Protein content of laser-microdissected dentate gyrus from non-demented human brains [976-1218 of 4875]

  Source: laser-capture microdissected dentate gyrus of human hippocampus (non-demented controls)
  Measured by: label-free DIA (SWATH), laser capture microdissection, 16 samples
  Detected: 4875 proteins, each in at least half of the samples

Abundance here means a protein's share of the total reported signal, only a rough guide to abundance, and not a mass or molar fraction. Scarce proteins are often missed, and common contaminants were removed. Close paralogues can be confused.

| rank | gene name | description | amount (%) | seen in |
| --- | --- | --- | --- | --- |
| 976 | ECH1 | Delta(3,5)-Delta(2,4)-dienoyl-CoA isomerase, mitochondrial | 0.019 | 16/16 |
| 977 | DCTN1 | Dynactin subunit 1 | 0.019 | 16/16 |
| 978 | NOMO2 | BOS complex subunit NOMO2 | 0.019 | 16/16 |
| 979 | DNAJC11 | DnaJ homolog subfamily C member 11 | 0.019 | 16/16 |
| 980 | TNPO1 | Transportin-1 | 0.019 | 16/16 |
| 981 | PPP2R5D | Serine/threonine-protein phosphatase 2A 56 kDa regulatory subunit delta isoform | 0.019 | 16/16 |
| 982 | PALS2 | Protein PALS2 | 0.019 | 16/16 |
| 983 | RPS28 | Small ribosomal subunit protein eS28 | 0.019 | 16/16 |
| 984 | MOG | Myelin-oligodendrocyte glycoprotein | 0.019 | 16/16 |
| 985 | PPP1CA | Serine/threonine-protein phosphatase PP1-alpha catalytic subunit | 0.019 | 16/16 |
| 986 | TRIM46 | Tripartite motif-containing protein 46 | 0.019 | 16/16 |
| 987 | RBM39 | RNA-binding protein 39 | 0.019 | 16/16 |
| 988 | SNRNP200 | U5 small nuclear ribonucleoprotein 200 kDa helicase | 0.019 | 16/16 |
| 989 | TAGLN3 | Transgelin-3 | 0.019 | 16/16 |
| 990 | SUGT1 | Protein SGT1 homolog | 0.019 | 16/16 |
| 991 | PRKCE | Protein kinase C epsilon type | 0.019 | 16/16 |
| 992 | FN3K | Fructosamine-3-kinase | 0.019 | 16/16 |
| 993 | NAMPT | Nicotinamide phosphoribosyltransferase | 0.019 | 16/16 |
| 994 | RUVBL2 | RuvB-like 2 | 0.019 | 16/16 |
| 995 | RHBDD2 | Rhomboid domain-containing protein 2 | 0.019 | 16/16 |
| 996 | GNA11/GNAQ | Guanine nucleotide-binding protein subunit alpha-11 | 0.019 | 16/16 |
| 997 | BIN1 | Myc box-dependent-interacting protein 1 | 0.019 | 16/16 |
| 998 | CHL1 | Neural cell adhesion molecule L1-like protein | 0.019 | 16/16 |
| 999 | TPT1 | Translationally-controlled tumor protein | 0.019 | 16/16 |
| 1000 | CAMK2D | Calcium/calmodulin-dependent protein kinase type II subunit delta | 0.019 | 16/16 |
| 1001 | TOP2B | DNA topoisomerase 2-beta | 0.019 | 16/16 |
| 1002 | NCLN | BOS complex subunit NCLN | 0.019 | 16/16 |
| 1003 | SNX3 | Sorting nexin-3 | 0.019 | 16/16 |
| 1004 | RPL34 | Large ribosomal subunit protein eL34 | 0.019 | 16/16 |
| 1005 | SNTA1 | Alpha-1-syntrophin | 0.019 | 16/16 |
| 1006 | CACYBP | Calcyclin-binding protein | 0.019 | 16/16 |
| 1007 | LGALSL | Galectin-related protein | 0.018 | 16/16 |
| 1008 | IGKC | Immunoglobulin kappa constant | 0.018 | 16/16 |
| 1009 | AK3 | GTP:AMP phosphotransferase AK3, mitochondrial | 0.018 | 16/16 |
| 1010 | POR | NADPH--cytochrome P450 reductase | 0.018 | 16/16 |
| 1011 | RPL3 | Large ribosomal subunit protein uL3 | 0.018 | 16/16 |
| 1012 | PAICS | Bifunctional phosphoribosylaminoimidazole carboxylase/phosphoribosylaminoimidazole succinocarboxamide synthetase | 0.018 | 16/16 |
| 1013 | BCLAF1 | Bcl-2-associated transcription factor 1 | 0.018 | 16/16 |
| 1014 | TSN | Translin | 0.018 | 16/16 |
| 1015 | RPL35A | Large ribosomal subunit protein eL33 | 0.018 | 15/16 |
| 1016 | APOE | Apolipoprotein E | 0.018 | 16/16 |
| 1017 | EWSR1 | RNA-binding protein EWS | 0.018 | 16/16 |
| 1018 | PRKAR1A | cAMP-dependent protein kinase type I-alpha regulatory subunit | 0.018 | 16/16 |
| 1019 | HNRNPUL1 | Heterogeneous nuclear ribonucleoprotein U-like protein 1 | 0.018 | 16/16 |
| 1020 | DNAJB6 | DnaJ homolog subfamily B member 6 | 0.018 | 16/16 |
| 1021 | APOD | Apolipoprotein D | 0.018 | 16/16 |
| 1022 | HSD17B4 | Peroxisomal multifunctional enzyme type 2 | 0.018 | 16/16 |
| 1023 | FTL | Ferritin light chain | 0.018 | 16/16 |
| 1024 | PRMT5 | Protein arginine N-methyltransferase 5 | 0.018 | 16/16 |
| 1025 | MBOAT7 | Membrane-bound acylglycerophosphatidylinositol O-acyltransferase MBOAT7 | 0.018 | 16/16 |
| 1026 | COTL1 | Coactosin-like protein | 0.018 | 16/16 |
| 1027 | MCTS1 | Malignant T-cell-amplified sequence 1 | 0.018 | 16/16 |
| 1028 | PPP1CB | Serine/threonine-protein phosphatase PP1-beta catalytic subunit | 0.018 | 16/16 |
| 1029 | TBCB | Tubulin-folding cofactor B | 0.018 | 16/16 |
| 1030 | SV2A | Synaptic vesicle glycoprotein 2A | 0.018 | 16/16 |
| 1031 | AFG3L2 | Mitochondrial inner membrane m-AAA protease component AFG3L2 | 0.018 | 16/16 |
| 1032 | CD44 | CD44 antigen | 0.018 | 16/16 |
| 1033 | CDIPT | CDP-diacylglycerol--inositol 3-phosphatidyltransferase | 0.018 | 16/16 |
| 1034 | PDIA4 | Protein disulfide-isomerase A4 | 0.018 | 16/16 |
| 1035 | ARR3 | Arrestin-C | 0.018 | 14/16 |
| 1036 | SF3A3 | Splicing factor 3A subunit 3 | 0.018 | 16/16 |
| 1037 | PRPF8 | Pre-mRNA-processing-splicing factor 8 | 0.018 | 16/16 |
| 1038 | DCTN3 | Dynactin subunit 3 | 0.018 | 16/16 |
| 1039 | COPS4 | COP9 signalosome complex subunit 4 | 0.018 | 16/16 |
| 1040 | PTGES2 | Prostaglandin E synthase 2 | 0.018 | 16/16 |
| 1041 | DYNC1I1 | Cytoplasmic dynein 1 intermediate chain 1 | 0.018 | 16/16 |
| 1042 | YKT6 | Synaptobrevin homolog YKT6 | 0.018 | 16/16 |
| 1043 | PCYOX1L | Prenylcysteine oxidase 1-like | 0.018 | 16/16 |
| 1044 | SSRP1 | FACT complex subunit SSRP1 | 0.018 | 16/16 |
| 1045 | ABHD12 | Lysophosphatidylserine lipase ABHD12 | 0.018 | 16/16 |
| 1046 | CUL3 | Cullin-3 | 0.018 | 16/16 |
| 1047 | SYNGAP1 | Ras/Rap GTPase-activating protein SynGAP | 0.018 | 16/16 |
| 1048 | RPS20 | Small ribosomal subunit protein uS10 | 0.018 | 16/16 |
| 1049 | SPTBN2 | Spectrin beta chain, non-erythrocytic 2 | 0.018 | 16/16 |
| 1050 | PRKCB/PRKCA | Protein kinase C beta type | 0.018 | 16/16 |
| 1051 | UBE2M | NEDD8-conjugating enzyme Ubc12 | 0.018 | 16/16 |
| 1052 | ARHGAP1 | Rho GTPase-activating protein 1 | 0.018 | 16/16 |
| 1053 | EIF3B | Eukaryotic translation initiation factor 3 subunit B | 0.018 | 16/16 |
| 1054 | UBAP2L | Ubiquitin-associated protein 2-like | 0.018 | 16/16 |
| 1055 | EIF5 | Eukaryotic translation initiation factor 5 | 0.018 | 16/16 |
| 1056 | ATP5ME | ATP synthase F(0) complex subunit e, mitochondrial | 0.018 | 16/16 |
| 1057 | EEF1E1 | Eukaryotic translation elongation factor 1 epsilon-1 | 0.018 | 16/16 |
| 1058 | VTA1 | Vacuolar protein sorting-associated protein VTA1 homolog | 0.017 | 16/16 |
| 1059 | EIF3K | Eukaryotic translation initiation factor 3 subunit K | 0.017 | 16/16 |
| 1060 | RBM4B/RBM4 | RNA-binding protein 4B | 0.017 | 16/16 |
| 1061 | FDPS | Farnesyl pyrophosphate synthase | 0.017 | 16/16 |
| 1062 | SACM1L | Phosphatidylinositol-3-phosphatase SAC1 | 0.017 | 16/16 |
| 1063 | UFL1 | E3 UFM1-protein ligase 1 | 0.017 | 16/16 |
| 1064 | TP53BP1 | TP53-binding protein 1 | 0.017 | 16/16 |
| 1065 | SLC4A4 | Electrogenic sodium bicarbonate cotransporter 1 | 0.017 | 16/16 |
| 1066 | PRPSAP2 | Phosphoribosyl pyrophosphate synthase-associated protein 2 | 0.017 | 16/16 |
| 1067 | SPTB | Spectrin beta chain, erythrocytic | 0.017 | 16/16 |
| 1068 | RRAGB/RRAGA | Ras-related GTP-binding protein B | 0.017 | 16/16 |
| 1069 | ARHGEF2 | Rho guanine nucleotide exchange factor 2 | 0.017 | 16/16 |
| 1070 | RBM8A | RNA-binding protein 8A | 0.017 | 16/16 |
| 1071 | GPHN | Gephyrin | 0.017 | 16/16 |
| 1072 | LAMP1 | Lysosome-associated membrane glycoprotein 1 | 0.017 | 16/16 |
| 1073 | SAFB | Scaffold attachment factor B1 | 0.017 | 16/16 |
| 1074 | CLTB | Clathrin light chain B | 0.017 | 16/16 |
| 1075 | MLEC | Malectin | 0.017 | 16/16 |
| 1076 | BDH2 | Dehydrogenase/reductase SDR family member 6 | 0.017 | 16/16 |
| 1077 | CD9 | CD9 antigen | 0.017 | 16/16 |
| 1078 | DDX42 | ATP-dependent RNA helicase DDX42 | 0.017 | 16/16 |
| 1079 | SEC31A | Protein transport protein Sec31A | 0.017 | 16/16 |
| 1080 | GNA13 | Guanine nucleotide-binding protein subunit alpha-13 | 0.017 | 16/16 |
| 1081 | NOVA2 | RNA-binding protein Nova-2 | 0.017 | 16/16 |
| 1082 | CST3 | Cystatin-C | 0.017 | 16/16 |
| 1083 | PCCA | Propionyl-CoA carboxylase alpha chain, mitochondrial | 0.017 | 16/16 |
| 1084 | MACROH2A2 | Core histone macro-H2A.2 | 0.017 | 16/16 |
| 1085 | FABP7 | Fatty acid-binding protein, brain | 0.017 | 16/16 |
| 1086 | PRKAR2B | cAMP-dependent protein kinase type II-beta regulatory subunit | 0.017 | 16/16 |
| 1087 | MBNL1 | Muscleblind-like protein 1 | 0.017 | 16/16 |
| 1088 | SMC1A | Structural maintenance of chromosomes protein 1A | 0.017 | 16/16 |
| 1089 | SPHKAP | A-kinase anchor protein SPHKAP | 0.017 | 15/16 |
| 1090 | CRKL | Crk-like protein | 0.017 | 16/16 |
| 1091 | USP11 | Ubiquitin carboxyl-terminal hydrolase 11 | 0.017 | 16/16 |
| 1092 | HSPA13 | Heat shock 70 kDa protein 13 | 0.017 | 16/16 |
| 1093 | PGK2 | Phosphoglycerate kinase 2 | 0.017 | 16/16 |
| 1094 | EIF2S1 | Eukaryotic translation initiation factor 2 subunit 1 | 0.017 | 16/16 |
| 1095 | TM9SF4 | Transmembrane 9 superfamily member 4 | 0.017 | 16/16 |
| 1096 | DPP7 | Dipeptidyl peptidase 2 | 0.017 | 16/16 |
| 1097 | TBXAS1 | Thromboxane-A synthase | 0.017 | 14/16 |
| 1098 | HNRNPLL | Heterogeneous nuclear ribonucleoprotein L-like | 0.017 | 16/16 |
| 1099 | NDRG3 | Protein NDRG3 | 0.017 | 16/16 |
| 1100 | CTNNBL1 | Beta-catenin-like protein 1 | 0.017 | 16/16 |
| 1101 | ZNF207 | BUB3-interacting and GLEBS motif-containing protein ZNF207 | 0.017 | 16/16 |
| 1102 | RPS17 | Small ribosomal subunit protein eS17 | 0.017 | 16/16 |
| 1103 | DPM1 | Dolichol-phosphate mannosyltransferase subunit 1 | 0.017 | 16/16 |
| 1104 | PDCD6IP | Programmed cell death 6-interacting protein | 0.017 | 16/16 |
| 1105 | FKBP4 | Peptidyl-prolyl cis-trans isomerase FKBP4 | 0.017 | 16/16 |
| 1106 | VPS26A | Vacuolar protein sorting-associated protein 26A | 0.017 | 16/16 |
| 1107 | PGM5 | Phosphoglucomutase-like protein 5 | 0.017 | 16/16 |
| 1108 | PSMB5 | Proteasome subunit beta type-5 | 0.017 | 16/16 |
| 1109 | PC | Pyruvate carboxylase, mitochondrial | 0.017 | 16/16 |
| 1110 | SEC14L2 | SEC14-like protein 2 | 0.017 | 16/16 |
| 1111 | DNAJB11 | DnaJ homolog subfamily B member 11 | 0.017 | 16/16 |
| 1112 | CYRIA | CYFIP-related Rac1 interactor A | 0.017 | 16/16 |
| 1113 | ACTR1A | Alpha-centractin | 0.017 | 16/16 |
| 1114 | COPS2 | COP9 signalosome complex subunit 2 | 0.016 | 16/16 |
| 1115 | RAD23B | UV excision repair protein RAD23 homolog B | 0.016 | 16/16 |
| 1116 | MAP4K4/MINK1/TNIK | Mitogen-activated protein kinase kinase kinase kinase 4 | 0.016 | 16/16 |
| 1117 | PPFIA2 | Liprin-alpha-2 | 0.016 | 16/16 |
| 1118 | HSD17B10 | 3-hydroxyacyl-CoA dehydrogenase type-2 | 0.016 | 16/16 |
| 1119 | SNX12 | Sorting nexin-12 | 0.016 | 16/16 |
| 1120 | S100A1 | Protein S100-A1 | 0.016 | 16/16 |
| 1121 | QARS1 | Glutamine--tRNA ligase | 0.016 | 16/16 |
| 1122 | FAM120C | Constitutive coactivator of PPAR-gamma-like protein 2 | 0.016 | 16/16 |
| 1123 | PCCB | Propionyl-CoA carboxylase beta chain, mitochondrial | 0.016 | 16/16 |
| 1124 | ISOC2 | Isochorismatase domain-containing protein 2 | 0.016 | 16/16 |
| 1125 | CPD | Carboxypeptidase D | 0.016 | 16/16 |
| 1126 | THRAP3 | Thyroid hormone receptor-associated protein 3 | 0.016 | 16/16 |
| 1127 | GYG1 | Glycogenin-1 | 0.016 | 16/16 |
| 1128 | EIF2AK2 | Interferon-induced, double-stranded RNA-activated protein kinase | 0.016 | 16/16 |
| 1129 | AMPD2 | AMP deaminase 2 | 0.016 | 16/16 |
| 1130 | PUF60 | Poly(U)-binding-splicing factor PUF60 | 0.016 | 16/16 |
| 1131 | CSDE1 | Cold shock domain-containing protein E1 | 0.016 | 16/16 |
| 1132 | PSMD5 | 26S proteasome non-ATPase regulatory subunit 5 | 0.016 | 16/16 |
| 1133 | PRNP | Major prion protein | 0.016 | 16/16 |
| 1134 | ARPC5 | Actin-related protein 2/3 complex subunit 5 | 0.016 | 16/16 |
| 1135 | UGGT1 | UDP-glucose:glycoprotein glucosyltransferase 1 | 0.016 | 16/16 |
| 1136 | RPL10 | Large ribosomal subunit protein uL16 | 0.016 | 16/16 |
| 1137 | ATAD3A | ATPase family AAA domain-containing protein 3A | 0.016 | 16/16 |
| 1138 | GRIA1 | Glutamate receptor 1 | 0.016 | 16/16 |
| 1139 | LONP1 | Lon protease homolog, mitochondrial | 0.016 | 16/16 |
| 1140 | BLVRA | Biliverdin reductase A | 0.016 | 16/16 |
| 1141 | CALU | Calumenin | 0.016 | 16/16 |
| 1142 | RAB23 | Ras-related protein Rab-23 | 0.016 | 16/16 |
| 1143 | NUTF2 | Nuclear transport factor 2 | 0.016 | 16/16 |
| 1144 | VPS26B | Vacuolar protein sorting-associated protein 26B | 0.016 | 16/16 |
| 1145 | ACADVL | Very long-chain specific acyl-CoA dehydrogenase, mitochondrial | 0.016 | 16/16 |
| 1146 | GABARAPL2 | Gamma-aminobutyric acid receptor-associated protein-like 2 | 0.016 | 16/16 |
| 1147 | RANGAP1 | Ran GTPase-activating protein 1 | 0.016 | 16/16 |
| 1148 | ETF1 | Eukaryotic peptide chain release factor subunit 1 | 0.016 | 16/16 |
| 1149 | PTGDS | Prostaglandin-H2 D-isomerase | 0.016 | 16/16 |
| 1150 | EIF5A | Eukaryotic translation initiation factor 5A-1 | 0.016 | 16/16 |
| 1151 | OMG | Oligodendrocyte-myelin glycoprotein | 0.016 | 16/16 |
| 1152 | SLC44A2 | Choline transporter-like protein 2 | 0.016 | 16/16 |
| 1153 | CSTB | Cystatin-B | 0.016 | 16/16 |
| 1154 | CFL2 | Cofilin-2 | 0.016 | 16/16 |
| 1155 | AP3D1 | AP-3 complex subunit delta-1 | 0.016 | 16/16 |
| 1156 | GPD1L | Glycerol-3-phosphate dehydrogenase 1-like protein | 0.016 | 16/16 |
| 1157 | PABPC4 | Polyadenylate-binding protein 4 | 0.016 | 16/16 |
| 1158 | GSK3A | Glycogen synthase kinase-3 alpha | 0.016 | 16/16 |
| 1159 | ACSL6 | Long-chain-fatty-acid--CoA ligase 6 | 0.016 | 16/16 |
| 1160 | PRPF31 | U4/U6 small nuclear ribonucleoprotein Prp31 | 0.016 | 16/16 |
| 1161 | DIRAS2 | GTP-binding protein Di-Ras2 | 0.016 | 16/16 |
| 1162 | APEX1 | DNA repair nuclease/redox regulator APEX1 | 0.015 | 16/16 |
| 1163 | TOM1L2 | TOM1-like protein 2 | 0.015 | 16/16 |
| 1164 | ME2 | NAD-dependent malic enzyme, mitochondrial | 0.015 | 16/16 |
| 1165 | PSMD7 | 26S proteasome non-ATPase regulatory subunit 7 | 0.015 | 16/16 |
| 1166 | PHYHIPL | Phytanoyl-CoA hydroxylase-interacting protein-like | 0.015 | 16/16 |
| 1167 | IPO7 | Importin-7 | 0.015 | 16/16 |
| 1168 | OGA | Protein O-GlcNAcase | 0.015 | 16/16 |
| 1169 | CNN3 | Calponin-3 | 0.015 | 16/16 |
| 1170 | TMEM33 | Transmembrane protein 33 | 0.015 | 16/16 |
| 1171 | SIRT2 | NAD-dependent protein deacetylase sirtuin-2 | 0.015 | 16/16 |
| 1172 | FGG | Fibrinogen gamma chain | 0.015 | 16/16 |
| 1173 | RAB9A/RAB9B | Ras-related protein Rab-9A | 0.015 | 16/16 |
| 1174 | SH3BGRL | Adapter SH3BGRL | 0.015 | 16/16 |
| 1175 | TMT1A | Thiol S-methyltransferase TMT1A | 0.015 | 16/16 |
| 1176 | NT5DC3 | 5'-nucleotidase domain-containing protein 3 | 0.015 | 16/16 |
| 1177 | RPL31 | Large ribosomal subunit protein eL31 | 0.015 | 16/16 |
| 1178 | AP3B2 | AP-3 complex subunit beta-2 | 0.015 | 16/16 |
| 1179 | VMA21 | Vacuolar ATPase assembly integral membrane protein VMA21 | 0.015 | 16/16 |
| 1180 | COPZ1 | Coatomer subunit zeta-1 | 0.015 | 16/16 |
| 1181 | RTRAF | RNA transcription, translation and transport factor protein | 0.015 | 16/16 |
| 1182 | SORL1 | Sortilin-related receptor | 0.015 | 16/16 |
| 1183 | KIF2A | Kinesin-like protein KIF2A | 0.015 | 16/16 |
| 1184 | NUP93 | Nuclear pore complex protein Nup93 | 0.015 | 16/16 |
| 1185 | TMED7 | Transmembrane emp24 domain-containing protein 7 | 0.015 | 16/16 |
| 1186 | NAGK | N-acetyl-D-glucosamine kinase | 0.015 | 16/16 |
| 1187 | WDR47 | WD repeat-containing protein 47 | 0.015 | 16/16 |
| 1188 | DDAH2 | Putative hydrolase DDAH2 | 0.015 | 16/16 |
| 1189 | ACAA2 | 3-ketoacyl-CoA thiolase, mitochondrial | 0.015 | 16/16 |
| 1190 | ACOT2/ACOT1 | Acyl-coenzyme A thioesterase 2, mitochondrial | 0.015 | 16/16 |
| 1191 | SAMHD1 | Deoxynucleoside triphosphate triphosphohydrolase SAMHD1 | 0.015 | 16/16 |
| 1192 | MAGOH/MAGOHB | Protein mago nashi homolog | 0.015 | 16/16 |
| 1193 | MAP2K4 | Dual specificity mitogen-activated protein kinase kinase 4 | 0.015 | 16/16 |
| 1194 | DGKB | Diacylglycerol kinase beta | 0.015 | 16/16 |
| 1195 | TCERG1 | Transcription elongation regulator 1 | 0.015 | 16/16 |
| 1196 | PSMD4 | 26S proteasome non-ATPase regulatory subunit 4 | 0.015 | 16/16 |
| 1197 | EIF3L | Eukaryotic translation initiation factor 3 subunit L | 0.015 | 16/16 |
| 1198 | COPS6 | COP9 signalosome complex subunit 6 | 0.015 | 16/16 |
| 1199 | STT3A | Dolichyl-diphosphooligosaccharide--protein glycosyltransferase subunit STT3A | 0.015 | 16/16 |
| 1200 | EMC1 | ER membrane protein complex subunit 1 | 0.015 | 16/16 |
| 1201 | RIOX1 | Ribosomal oxygenase 1 | 0.015 | 16/16 |
| 1202 | DDT | D-dopachrome decarboxylase | 0.015 | 16/16 |
| 1203 | TPR | Nucleoprotein TPR | 0.015 | 16/16 |
| 1204 | GNAZ | Guanine nucleotide-binding protein G(z) subunit alpha | 0.015 | 16/16 |
| 1205 | MYH10 | Myosin-10 | 0.015 | 16/16 |
| 1206 | PDHX | Pyruvate dehydrogenase protein X component, mitochondrial | 0.015 | 16/16 |
| 1207 | SMU1 | WD40 repeat-containing protein SMU1 | 0.015 | 16/16 |
| 1208 | MLC1 | Membrane protein MLC1 | 0.015 | 16/16 |
| 1209 | DNPH1 | 5-hydroxymethyl-dUMP N-hydrolase | 0.015 | 16/16 |
| 1210 | CORO2B | Coronin-2B | 0.015 | 16/16 |
| 1211 | CPNE3 | Copine-3 | 0.015 | 16/16 |
| 1212 | LARP1 | La-related protein 1 | 0.015 | 16/16 |
| 1213 | ZFR | Zinc finger RNA-binding protein | 0.015 | 16/16 |
| 1214 | VPS4A | Vacuolar protein sorting-associated protein 4A | 0.015 | 16/16 |
| 1215 | TOR1AIP1 | Torsin-1A-interacting protein 1 | 0.015 | 16/16 |
| 1216 | SLC2A1 | Solute carrier family 2, facilitated glucose transporter member 1 | 0.015 | 16/16 |
| 1217 | SAR1A | Small COPII coat GTPase SAR1A | 0.015 | 16/16 |
| 1218 | PDE1B | Dual specificity calcium/calmodulin-dependent 3',5'-cyclic nucleotide phosphodiesterase 1B | 0.015 | 16/16 |